**ftt-2 14-3-3-like protein 2 in Caenorhabditis elegans [Q20655]**

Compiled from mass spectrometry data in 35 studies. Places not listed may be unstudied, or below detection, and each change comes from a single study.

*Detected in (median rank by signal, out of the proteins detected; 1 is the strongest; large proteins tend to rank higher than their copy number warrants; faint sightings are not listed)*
- dauer larva	#27 of 3100 (1 study)
- larva	#68 of 3300 (1 study)
- gravid adult	#110 of 3400 (1 study)
- whole animal	#160 of 4300 (5 studies, 48 to 690)
- L4 larva	#160 of 3800 (2 studies)
- whole body	#180 of 4700 (9 studies, middle half 90 to 190)
- adult worm	#130 of 2100 (1 study)
- whole organism	#210 of 3800 (7 studies, 98 to 470)
- young adult	#270 of 3000 (4 studies, 82 to 370)
- whole worm	#200 of 1400 (1 study)
- embryo	#230 of 1900 (1 study)
- gonad	#370 of 2500 (1 study)
- germline	#250 of 720 (1 study)
- intestine	#470 of 2100 (1 study)

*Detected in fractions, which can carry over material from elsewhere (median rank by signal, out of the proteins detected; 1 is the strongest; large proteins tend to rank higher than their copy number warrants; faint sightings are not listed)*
- whole-animal lysate, soluble fraction	#13 of 4000 (1 study)
- larva, soluble fraction	#35 of 790 (1 study)
- whole-animal lysate, insoluble fraction	#120 of 2700 (1 study)
- L4 larva, mitochondria	#320 of 5900 (1 study)
- whole animal, polysomes	#540 of 2900 (1 study)
- whole animal, insoluble fraction	#650 of 3900 (1 study)

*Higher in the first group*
- day 6 vs day 0, wild type [insoluble protein aggregates from Caenorhabditis elegans]: 1.6× (n=3)

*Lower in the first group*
- L3 larvae (exiting dauer) vs dauer larvae [whole daf-2(e1370) mutant Caenorhabditis elegans larvae]: 1.8× (n=3)
- added Sip1 vs no added chaperone [insoluble fraction of lysate from non-synchronized hsp-17 deletion Caenorhabditis elegans heated at 37 °C]: 2.1× (n=4)